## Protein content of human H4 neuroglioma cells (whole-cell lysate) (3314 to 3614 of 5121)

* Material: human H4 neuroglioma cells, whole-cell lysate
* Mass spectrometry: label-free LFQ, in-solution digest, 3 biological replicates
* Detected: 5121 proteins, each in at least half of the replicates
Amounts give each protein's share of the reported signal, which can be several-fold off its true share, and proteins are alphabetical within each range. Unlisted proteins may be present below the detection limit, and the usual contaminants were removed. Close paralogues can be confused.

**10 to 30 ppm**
* AACS
* ACAP2
* ACTR10
* ACY1
* AGTRAP
* ANAPC7
* ANK3
* ARHGEF17
* ARMCX3
* ATP11C
* B4GALT1
* BAIAP2L1
* BAZ1A
* BCAR1
* BNIP1
* BRD2
* C5orf22
* C8orf33
* CASP8
* CBFB
* CCDC86
* CDC20
* CFAP20
* CHAF1B
* CHD1L
* CHMP6
* CLPTM1
* CNOT7
* COG4
* COIL
* COMMD2
* COX17
* COX7A2L
* CPPED1
* CREB1
* CROCC
* CTU1
* CTU2
* CUL9
* CYP20A1
* DAG1
* DHODH
* DHPS
* DHX37
* DMD
* DNAJC2
* DNMBP
* DPP7
* DTD1
* DVL2
* EFL1
* EHBP1L1
* EHMT1
* EIF4EBP1
* ELP2
* EMC3
* EML2
* EXOSC1
* EXOSC9
* FAM20C
* FAS
* FILIP1L
* FLYWCH2
* FNDC3A
* FOSL1
* FTO
* FYTTD1
* GDAP1
* GNPAT
* GPATCH4
* GSK3A
* GXYLT1
* HAGH
* HMGN5
* HOOK3
* HPF1
* HSPA14
* IDUA
* IPO11
* IRF2BP1
* ITGB3
* IVNS1ABP
* KCTD15
* KIFBP
* KRI1
* LGMN
* LLGL1
* LPCAT4
* LRRC41
* LYRM7
* MAPRE3
* MDK
* MED14
* MED15
* MGAT2
* MLLT1
* MPZL1
* MRM3
* MRPL18
* MRPS25
* MVB12A
* MXRA7
* NAGLU
* NAT14
* NCAPD3
* NCAPG2
* NCBP2
* NDC80
* NDUFA3
* NDUFB11
* NDUFS7
* NFKB1
* NIPBL
* NLRX1
* NOB1
* NR3C1
* NSUN4
* NSUN5
* NUDT16L1
* NUP58
* NVL
* OGFOD3
* OSBPL3
* PAK4
* PALS1
* PARG
* PCNX3
* PHF23
* PI4KB
* PIGU
* PIK3C2A
* PIN4
* PLA2G4A
* PPCS
* PPIP5K2
* PPP4R3A
* PRKACA
* PSMG2
* PTBP3
* PTPRS
* RAB12
* RAB13
* RABL3
* RAPH1
* RBM17
* RBM33
* RBPMS
* RFX1
* RHOC
* RHOT1
* RIN1
* RIOK2
* RNASEH2C
* RNF126
* ROCK1
* RP2
* RPIA
* RTF1
* SCFD2
* SCPEP1
* SCYL2
* SDAD1
* SDF2L1
* SDSL
* SEC11C
* SELENOF
* SENP3
* SERPINB8
* SGO2
* SGTB
* SIRT3
* SLC25A17
* SLC27A1
* SLX9
* SMAD4
* SMARCAL1
* SMPD1
* SNAP29
* SPATS2
* SPIN1
* SPOUT1
* SPPL2A
* SSU72
* STING1
* STRN
* STX4
* SURF1
* TCF12
* TEAD1
* THUMPD3
* TIMMDC1
* TMED5
* TMEM106B
* TMEM14C
* TMEM167A
* TMEM87A
* TMX4
* TOMM6
* TONSL
* TRAF6
* TRAPPC5
* TRIM22
* TRIM24
* TRIM32
* TRIM47
* TTK
* TXNL4A
* UBXN7
* UGGT2
* URGCP
* USP8
* UTP25
* VCPIP1
* VPS13D
* WASL
* WDR33
* YIPF6
* YRDC
* YTHDC2
* ZC3H11A
* ZC3H7B
* ZNF622

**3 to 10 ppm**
* AAMP
* AKT1
* ANO6
* ARFGAP2
* ASH2L
* ATN1
* AUP1
* B3GALT6
* CCDC93
* CDKN2AIP
* CHAF1A
* CIP2A
* CISD1
* CLCN3
* CLNS1A
* COL1A1
* COX15
* CRYBG1
* DAB2
* DDX55
* DDX60
* DGLUCY
* DIS3L2
* EHD3
* ELOVL5
* FBXO22
* GOLM1
* GTF2H1
* GULP1
* HCCS
* HDAC3
* HMMR
* IFT27
* IPO8
* KIFC1
* L2HGDH
* MBLAC2
* MLH1
* MTG1
* MYO1D
* NECAP2
* NOP53
* NUP42
* OSGEP
* PEX5
* PHF6
* PKN2
* PPP1R10
* PPP1R12C
* PPWD1
* PRC1
* PTPRG
* PXK
* PYM1
* Uncharacterized protein FLJ45252 (Q6ZSR9)
* RBMS1
* RHBDD2
* RNF40
* RPP40
* SEMA3A
* SLC30A9
* SLC44A1
* SORBS3
* STAT5B
* STAU2
* STK3
* TBCC
* TBCEL
* TCF20
* TMEM209
* TRIOBP
* TSKU
* TUBGCP3
* UBE2H
* UBR1
* USE1
* VPS25
* WNK1
* ZNF706